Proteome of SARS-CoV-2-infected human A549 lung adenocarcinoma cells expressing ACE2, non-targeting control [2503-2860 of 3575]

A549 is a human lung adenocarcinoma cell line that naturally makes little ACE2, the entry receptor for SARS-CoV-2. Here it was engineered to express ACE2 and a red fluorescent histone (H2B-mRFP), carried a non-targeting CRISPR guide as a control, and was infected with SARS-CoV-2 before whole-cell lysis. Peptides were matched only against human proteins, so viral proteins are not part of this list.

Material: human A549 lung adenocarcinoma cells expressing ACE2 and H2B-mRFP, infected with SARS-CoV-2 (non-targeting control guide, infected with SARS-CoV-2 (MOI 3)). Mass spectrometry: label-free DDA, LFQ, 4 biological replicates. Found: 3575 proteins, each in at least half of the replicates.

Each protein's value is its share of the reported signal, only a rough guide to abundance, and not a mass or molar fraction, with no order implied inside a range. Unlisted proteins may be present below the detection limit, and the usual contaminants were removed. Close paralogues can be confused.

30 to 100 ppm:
* AAGAB [Q6PD74]
* AAMP [Q13685]
* ABI1 [Q8IZP0]
* ADAM9 [Q13443]
* ADGRE5 [P48960]
* AFG2A [Q8NB90]
* AGFG2 [O95081]
* AGTRAP [Q6RW13]
* AIFM2 [Q9BRQ8]
* AK6 [Q9Y3D8]
* AKAP13 [Q12802]
* ALDH5A1 [P51649]
* ALKBH5 [Q6P6C2]
* ANKHD1 [Q8IWZ3]
* ANO6 [Q4KMQ2]
* AP3M1 [Q9Y2T2]
* APOBEC3C [Q9NRW3]
* APOL2 [Q9BQE5]
* APOO [Q9BUR5]
* ARFGAP2 [Q8N6H7]
* ARFGAP3 [Q9NP61]
* ARL1 [P40616]
* ARL2BP [Q9Y2Y0]
* ARL6IP4 [Q66PJ3]
* ARMC10 [Q8N2F6]
* ARMT1 [Q9H993]
* ARSL [P51690]
* ASAH1 [Q13510]
* ASPSCR1 [Q9BZE9]
* ATP13A1 [Q9HD20]
* ATP6V0A1 [Q93050]
* BACC1 [Q8IXM2]
* BAZ1A [Q9NRL2]
* BCAR1 [P56945]
* BIN1 [O00499]
* BIRC6 [Q9NR09]
* BRAT1 [Q6PJG6]
* BYSL [Q13895]
* CALCOCO2 [Q13137]
* CAP2 [P40123]
* CCDC22 [O60826]
* CCDC97 [Q96F63]
* CCNB1 [P14635]
* CCS [O14618]
* CDC42BPB [Q9Y5S2]
* CDK2 [P24941]
* CDK4 [P11802]
* CDK5 [Q00535]
* CDK9 [P50750]
* CEMIP2 [Q9UHN6]
* CHCHD2/CHCHD2P9 [Q9Y6H1]
* CHID1 [Q9BWS9]
* CHMP1A [Q9HD42]
* CHMP3 [Q9Y3E7]
* CHMP7 [Q8WUX9]
* CIP2A [Q8TCG1]
* CLASP2 [O75122]
* CNOT10 [Q9H9A5]
* CNOT3 [O75175]
* COQ8B [Q96D53]
* CPSF3 [Q9UKF6]
* CRAT [P43155]
* CRTAP [O75718]
* CSNK1D/CSNK1E [P48730]
* CTR9 [Q6PD62]
* CTSC [P53634]
* CUL4A [Q13619]
* CWC27 [Q6UX04]
* CYSTM1 [Q9H1C7]
* DCTN6 [O00399]
* DDB2 [Q92466]
* DDX20 [Q9UHI6]
* DDX41 [Q9UJV9]
* DDX50 [Q9BQ39]
* DDX54 [Q8TDD1]
* DENND10/DENND10P1 [Q8TCE6]
* DENND4C [Q5VZ89]
* DHRS3 [O75911]
* DHX29 [Q7Z478]
* DHX37 [Q8IY37]
* DIS3 [Q9Y2L1]
* DKK1 [O94907]
* DLG1 [Q12959]
* DNAJC10 [Q8IXB1]
* DNAJC11 [Q9NVH1]
* DOCK1 [Q14185]
* DPH6 [Q7L8W6]
* DPP9 [Q86TI2]
* DST [Q03001]
* DYNLT3 [P51808]
* ECI2 [O75521]
* ECT2 [Q9H8V3]
* EEA1 [Q15075]
* EIF2B1 [Q14232]
* EIF2B4 [Q9UI10]
* EIF2D [P41214]
* ELP3 [Q9H9T3]
* EMC3 [Q9P0I2]
* ENY2 [Q9NPA8]
* ERCC6L [Q2NKX8]
* EXOSC9 [Q06265]
* FAH [P16930]
* FAM83H [Q6ZRV2]
* FASTKD5 [Q7L8L6]
* FIP1L1 [Q6UN15]
* FN3K [Q9H479]
* FNTA [P49354]
* FNTB [P49356]
* GBF1 [Q92538]
* GINS2 [Q9Y248]
* GLYR1 [Q49A26]
* GNA11 [P29992]
* GNAI1 [P63096]
* GNS [P15586]
* GOLGA2 [Q08379]
* GOLPH3 [Q9H4A6]
* GON7 [Q9BXV9]
* GPHN [Q9NQX3]
* GPN1 [Q9HCN4]
* GRAMD1A [Q96CP6]
* GSDMD [P57764]
* GSTZ1 [O43708]
* GTF2F1 [P35269]
* GTF3C2 [Q8WUA4]
* GTF3C5 [Q9Y5Q8]
* GUK1 [Q16774]
* HBS1L [Q9Y450]
* HDGFL3 [Q9Y3E1]
* HECTD1 [Q9ULT8]
* HELLS [Q9NRZ9]
* HERC4 [Q5GLZ8]
* HLTF [Q14527]
* HNRNPLL [Q8WVV9]
* IGF2R [P11717]
* IMP4 [Q96G21]
* IMPA1 [P29218]
* IRF2BP1 [Q8IU81]
* ITGB4 [P16144]
* ITPR3 [Q14573]
* IVNS1ABP [Q9Y6Y0]
* IWS1 [Q96ST2]
* JAGN1 [Q8N5M9]
* K7ESF4 – Uncharacterized protein
* KCMF1 [Q9P0J7]
* KIAA1143 [Q96AT1]
* KIF11 [P52732]
* KIFC1 [Q9BW19]
* KIFC3 [Q9BVG8]
* KLC2 [Q9H0B6]
* KLHDC4 [Q8TBB5]
* KNOP1 [Q1ED39]
* L2HGDH [Q9H9P8]
* LAMA5 [O15230]
* LAMC1 [P11047]
* LLGL2 [Q6P1M3]
* LRBA [P50851]
* LRPAP1 [P30533]
* LSM1 [O15116]
* LUZP1 [Q86V48]
* MACROD1 [Q9BQ69]
* MAD2L1 [Q13257]
* MAK16 [Q9BXY0]
* MAN1B1 [Q9UKM7]
* MAP1S [Q66K74]
* MAP2K3 [P46734]
* MAZ [P56270]
* METTL1 [Q9UBP6]
* METTL3 [Q86U44]
* MICOS13 [Q5XKP0]
* MICU1 [Q9BPX6]
* MIPEP [Q99797]
* MLKL [Q8NB16]
* MLLT11 [Q13015]
* MORF4L1 [Q9UBU8]
* MPG [P29372]
* MRM1 [Q6IN84]
* MRPL24 [Q96A35]
* MRPL40 [Q9NQ50]
* MRPL43 [Q8N983]
* MRPS5 [P82675]
* MRPS6 [P82932]
* MT-ND5 [P03915]
* MYEF2 [Q9P2K5]
* MYO15B [Q96JP2]
* NAA20 [P61599]
* NCAPG [Q9BPX3]
* NCBP2 [P52298]
* NCOR2 [Q9Y618]
* NDUFB3 [O43676]
* NELFB [Q8WX92]
* NEMF [O60524]
* NFKBIB [Q15653]
* NIF3L1 [Q9GZT8]
* NKRF [O15226]
* NME4 [O00746]
* NOL9 [Q5SY16]
* NOP53 [Q9NZM5]
* NR3C1 [P04150]
* NRP1 [O14786]
* NSMCE3 [Q96MG7]
* NT5C3A [Q9H0P0]
* NUBP2 [Q9Y5Y2]
* NUP188 [Q5SRE5]
* NXN [Q6DKJ4]
* OGFOD1 [Q8N543]
* OTUD6B [Q8N6M0]
* P4HA2 [O15460]
* PDCL3 [Q9H2J4]
* PDHX [O00330]
* PEG10 [Q86TG7]
* PEX19 [P40855]
* PIH1D1 [Q9NWS0]
* PLCB3 [Q01970]
* PLOD3 [O60568]
* PNO1 [Q9NRX1]
* POLDIP3 [Q9BY77]
* POLR1E [Q9GZS1]
* POLR2C [P19387]
* POMP [Q9Y244]
* PPP1R14A [Q96A00]
* PPP1R9B [Q96SB3]
* PPP3CA/PPP3CB [Q08209]
* PPP4R1 [Q8TF05]
* PPP6R1 [Q9UPN7]
* PPT1 [P50897]
* PRKCI [P41743]
* PRNP [P04156]
* PRP4K [Q13523]
* PSMB8 [P28062]
* PTER [Q96BW5]
* PUM1 [Q14671]
* PUS1 [Q9Y606]
* QKI [Q96PU8]
* QSOX2 [Q6ZRP7]
* RAB3GAP1 [Q15042]
* RAB3GAP2 [Q9H2M9]
* RAD21 [O60216]
* RALB [P11234]
* RBM10 [P98175]
* RBM15 [Q96T37]
* RBM17 [Q96I25]
* RBM34 [P42696]
* RCOR1 [Q9UKL0]
* RETREG3 [Q86VR2]
* RETSAT [Q6NUM9]
* RGS10 [O43665]
* RHOT2 [Q8IXI1]
* RING1 [Q06587]
* RRM2 [P31350]
* RRP1 [P56182]
* RRP15 [Q9Y3B9]
* RRP8 [O43159]
* RRP9 [O43818]
* SCAF8 [Q9UPN6]
* SCRN2 [Q96FV2]
* SDSL [Q96GA7]
* SEZ6L2 [Q6UXD5]
* SHC1 [P29353]
* SHPK [Q9UHJ6]
* SIN3A [Q96ST3]
* SLC4A2 [P04920]
* SMC6 [Q96SB8]
* SMG9 [Q9H0W8]
* SMYD5 [Q6GMV2]
* SNX27 [Q96L92]
* SNX8 [Q9Y5X2]
* SPATS2 [Q86XZ4]
* SPECC1 [Q5M775]
* SRFBP1 [Q8NEF9]
* STK39 [Q9UEW8]
* SUN2 [Q9UH99]
* SUSD2 [Q9UGT4]
* SYNPO [Q8N3V7]
* TACC1 [O75410]
* TACC3 [Q9Y6A5]
* TBC1D10B [Q4KMP7]
* TBC1D15 [Q8TC07]
* TBC1D2 [Q9BYX2]
* TBL3 [Q12788]
* TCEAL4 [Q96EI5]
* TEX10 [Q9NXF1]
* TIA1 [P31483]
* TMED1 [Q13445]
* TMED3 [Q9Y3Q3]
* TMX4 [Q9H1E5]
* TP53BP1 [Q12888]
* TPP2 [P29144]
* TPX2 [Q9ULW0]
* TRAPPC3 [O43617]
* TRIP10 [Q15642]
* TRMT1L [Q7Z2T5]
* TRNT1 [Q96Q11]
* TXNDC9 [O14530]
* UBA5 [Q9GZZ9]
* UBE2H [C9JZY6]
* UBE2L6 [O14933]
* UBLCP1 [Q8WVY7]
* UBR5 [O95071]
* UBR7 [Q8N806]
* UFSP2 [Q9NUQ7]
* UHRF1 [Q96T88]
* UPP1 [Q16831]
* URM1 [Q9BTM9]
* USP3 [Q9Y6I4]
* USP36 [Q9P275]
* UTP14A [Q9BVJ6]
* UTP3 [Q9NQZ2]
* VMA21 [Q3ZAQ7]
* VMP1 [Q96GC9]
* VPS13C [Q709C8]
* VRK1 [Q99986]
* WASHC5 [Q12768]
* WDR11 [Q9BZH6]
* WDR5 [P61964]
* XPO7 [Q9UIA9]
* ZC3H18 [Q86VM9]
* ZC3H4 [Q9UPT8]
* ZCCHC8 [Q6NZY4]
* ZFYVE19 [Q96K21]
* ZNF281 [Q9Y2X9]
* ZRANB2 [O95218]
* ZW10 [O43264]

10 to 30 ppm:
* ARFGEF2 [Q9Y6D5]
* CASP3 [P42574]
* CCDC51 [Q96ER9]
* CD55 [P08174]
* CDC73 [Q6P1J9]
* CDK5RAP2 [Q96SN8]
* CEBPB [P17676]
* CETN2 [P41208]
* CSK [P41240]
* CTTNBP2NL [Q9P2B4]
* CYP51A1 [Q16850]
* DLGAP4 [Q9Y2H0]
* DUSP12 [Q9UNI6]
* EHBP1 [Q8NDI1]
* ELP2 [Q6IA86]
* EPS8 [Q12929]
* GNL2 [Q13823]
* IKBKG [Q9Y6K9]
* KDM1A [O60341]
* LARP7 [Q4G0J3]
* LRRC40 [Q9H9A6]
* MAP4K4 [E7EX83]
* NSA2 [O95478]
* NTMT1 [Q9BV86]
* POGZ [Q7Z3K3]
* RABL6 [Q3YEC7]
* RHOF [Q9HBH0]
* SENP3 [Q9H4L4]
* STRN4 [Q9NRL3]
* TMEM201 [Q5SNT2]
* TOR1B [O14657]
* TRUB1 [Q8WWH5]
* TSR3 [Q9UJK0]
* UBA3 [Q8TBC4]
* UBFD1 [O14562]
* WBP2 [Q969T9]